AAMDC (Mth938 domain-containing protein), Bos taurus

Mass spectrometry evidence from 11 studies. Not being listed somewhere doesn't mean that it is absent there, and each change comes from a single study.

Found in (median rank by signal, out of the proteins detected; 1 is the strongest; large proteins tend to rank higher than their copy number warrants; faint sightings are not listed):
- skeletal muscle	rank 310 of 940 (1 study)
- testis	rank 820 of 4400 (1 study)
- vitreous humor	rank 450 of 1200 (1 study)
- longissimus thoracis muscle	rank 330 of 600 (1 study)
- submandibular gland	rank 1400 of 3100 (1 study)
- sperm	rank 1200 of 2500 (1 study)
- kidney	rank 2000 of 5200 (1 study)
- anterior pituitary	rank 1900 of 3800 (1 study)
- rumen epithelium	rank 1700 of 3000 (1 study)
- arcuate nucleus	rank 2300 of 4300 (1 study)

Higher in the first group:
- estrous cycle day 8-12 vs day 5-7, in corpus luteum of German Fleckvieh dairy cows: 1.7× (n=8)